# Mus musculus Sgtb (Small glutamine-rich tetratricopeptide repeat-containing protein beta)

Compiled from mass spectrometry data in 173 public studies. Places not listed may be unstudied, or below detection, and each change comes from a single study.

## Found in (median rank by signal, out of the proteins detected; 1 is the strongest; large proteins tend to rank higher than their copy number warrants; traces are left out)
- midbrain  rank 600 of 5100 (1 study)
- cultured hippocampal neurons  rank 1200 of 4400 (1 study)
- nucleus accumbens  rank 1100 of 3600 (2 studies, 870 to 1300)
- frontal cortex  rank 1300 of 5400 (2 studies, 1000 to 1600)
- striatum  rank 1400 of 5700 (7 studies, 570 to 3000)
- forebrain excitatory neurons  rank 1400 of 4700 (1 study)
- hypothalamus  rank 1700 of 6200 (6 studies, 850 to 2600)
- retina  rank 1400 of 4500 (10 studies, middle half 1300 to 1800)
- cortex  rank 1400 of 4200 (3 studies, 740 to 1500)
- sciatic nerve  rank 1800 of 6700 (4 studies, 1500 to 3000)
- cerebral cortex  rank 1700 of 5600 (12 studies, middle half 1500 to 2000)
- dorsal root ganglion  rank 2200 of 8800 (2 studies, 1300 to 3000)
- motor cortex  rank 1100 of 2100 (1 study)
- ventral tegmental area  rank 1400 of 3200 (1 study)
- spinal cord  rank 1500 of 3500 (3 studies, 860 to 3100)
- corpus callosum  rank 1900 of 5100 (2 studies, 1700 to 2000)
- prefrontal cortex  rank 2000 of 5600 (4 studies, 1500 to 3100)
- thalamus  rank 2600 of 8800 (1 study)
- hippocampus  rank 1900 of 4800 (33 studies, middle half 1400 to 2300)
- brain  rank 1900 of 4700 (40 studies, middle half 1500 to 2400)
- cerebellum  rank 2200 of 6000 (8 studies, middle half 1700 to 2900)
- olfactory bulb  rank 1700 of 3600 (3 studies, 1300 to 2200)
- peripheral nerve  rank 1600 of 2900 (1 study)
- neural retina  rank 2600 of 6200 (2 studies, 2000 to 3100)
- hippocampal CA pyramidal cell layer  rank 2100 of 3800 (1 study)
- embryonic cerebral cortex  rank 2700 of 6200 (2 studies, 2600 to 2800)
- dentate gyrus  rank 2200 of 3800 (2 studies, 1700 to 2700)
- cortical neurons  rank 2900 of 6000 (5 studies, 2500 to 3700)
- neural progenitor cells  rank 3200 of 6300 (1 study)
- dentate gyrus granule cell layer  rank 2500 of 3700 (1 study)
- hippocampal neurons  rank 3600 of 7300 (2 studies, 2200 to 4900)
- cortico-hippocampal neurons  rank 2700 of 4000 (1 study)
- cortical neurons (Mus musculus with West Nile virus)  rank 3000 of 4800 (1 study)
- Neuro-2a cells  rank 4200 of 7200 (2 studies, 3800 to 4600)
- neuroblastoma tumor  rank 4500 of 8200 (2 studies, 3300 to 5600)
- astrocytes  rank 3900 of 6200 (1 study)
- neocortex  rank 3600 of 5100 (1 study)
- mini-oocytes  rank 4100 of 6000 (1 study)
- CGR8 cells  rank 4200 of 6000 (1 study)
- pancreatic cancer cells  rank 4600 of 7100 (1 study)
- MIN6 cells  rank 5100 of 8300 (1 study)
- embryo head  rank 4900 of 7400 (1 study)
- pancreatic islets  rank 5400 of 8500 (2 studies, 5200 to 5500)
- podocytes  rank 5000 of 7400 (1 study)
- liver  rank 5800 of 9600 (2 studies)
- kidney  rank 6100 of 11000 (1 study)
- embryonic fibroblasts  rank 5700 of 8900 (2 studies, 5600 to 5800)
- forebrain  rank 5300 of 7600 (1 study)

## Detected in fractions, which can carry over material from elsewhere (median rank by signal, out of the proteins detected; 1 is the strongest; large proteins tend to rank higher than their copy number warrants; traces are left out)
- cerebral cortex, cytosol  rank 1000 of 8200 (1 study)
- brain, synaptoneurosomes  rank 960 of 4300 (1 study)
- hippocampus, cytosol  rank 1400 of 7800 (1 study)
- cortical neuron soma, soma  rank 1600 of 5800 (1 study)
- cerebral cortex, synaptosomes  rank 2100 of 8100 (1 study)
- striatum, synaptosomes  rank 2300 of 7800 (1 study)
- cerebral cortex, synaptoneurosomes  rank 2500 of 8600 (1 study)

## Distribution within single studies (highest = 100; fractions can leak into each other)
- cerebral cortex 100, hippocampus 67, cerebellum 41
- brain 100, liver 25, kidney 21
- brain 100, kidney 10, lung 8, subcutaneous white adipose tissue 8, down to gonadal adipose tissue 6
- dorsal root ganglion 100, sciatic nerve 87, dorsal spinal cord 45
- frontal cortex 100, striatum 76, olfactory bulb 69, hippocampus 66, down to cerebellum 27

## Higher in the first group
- 4 weeks vs 1 week of age [brain of C57BL/6J mice]: 3.3× (n=9)
- ischemia-reperfusion injury vs sham, both on control diet [kidney of male mice]: 2.2× (n=3)
- low arginine vs normal arginine medium, both with DMSO [mouse MBEC4 brain microvascular endothelial cells]: 1.6× (n=3)
- 14-week-old vs 4-week-old females [sciatic nerve of C57BL/6J mice]: 1.5× (n=3)

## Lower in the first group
- CYLD-deficient vs wild-type, day 3 of reprogramming [mouse embryonic fibroblasts and early iPSC colonies during reprogramming with Yamanaka factors]: 2.4× (n=3)
- heterozygous Chchd10 mutant knock-in vs wild type [heart tissue of mice]: 1.5× (n=4)

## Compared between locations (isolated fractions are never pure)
- isolated brain endothelial cells vs full brain tissue [Mus musculus]: 40× lower (n=4)
- cerebellum vs frontal cortex [Mus musculus]: 3.8× lower (n=8)
- dorsal spinal cord vs dorsal root ganglia [Mus musculus]: 2.1× lower (n=6)
- hippocampus vs cerebral cortex [Mus musculus]: 1.5× lower (n=16)
- kidney vs brain [Mus musculus]: 4.8× lower (n=2)
- liver vs brain [Mus musculus]: 4.1× lower (n=2)
- nucleus vs cytosol [mouse neural stem cells]: 2.9× lower (n=4)

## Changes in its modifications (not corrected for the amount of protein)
- S297 phosphorylation (Q8VD33): insulin (100 nM, 10 min) vs no insulin, in control cells [mouse 3T3-L1 adipocytes differentiated in culture]: quantified only in control insulin (n=6)
- S297 phosphorylation (Q8VD33): insulin (100 nM, 10 min) vs no insulin, in dexamethasone-treated cells [mouse 3T3-L1 adipocytes differentiated in culture]: quantified only in dex insulin (n=4)
- S297 phosphorylation (Q8VD33): chronic insulin vs untreated, both insulin-stimulated [mouse 3T3-L1 adipocytes differentiated in culture]: 1.9× lower (n=4)
- S297 phosphorylation (Q8VD33): TNF vs untreated, both insulin-stimulated [mouse 3T3-L1 adipocytes differentiated in culture]: 2.1× lower (n=4)
- S297 phosphorylation (Q8VD33): 4OHT induction of cRAF-ErT2 (2 h) vs non-induced, both with DMSO [Erk1-knockout, Erk2-null mouse embryonic stem cells expressing analogue-sensitive Erk2 Q103A and inducible cRAF-ErT2]: 1.6× higher (n=3)
- S297 phosphorylation (Q8VD33): 1-NM-PP1 vs DMSO pretreatment, both with 4OHT induction [Erk1-knockout, Erk2-null mouse embryonic stem cells expressing analogue-sensitive Erk2 Q103A and inducible cRAF-ErT2]: 1.5× lower (n=3)
- S299 phosphorylation (Q8VD33): high KCl (56 mM, 5 min) vs low KCl (5.6 mM, 5 min) [cultured hippocampal neurons from mouse embryos (DIV21)]: 1.5× higher (n=4)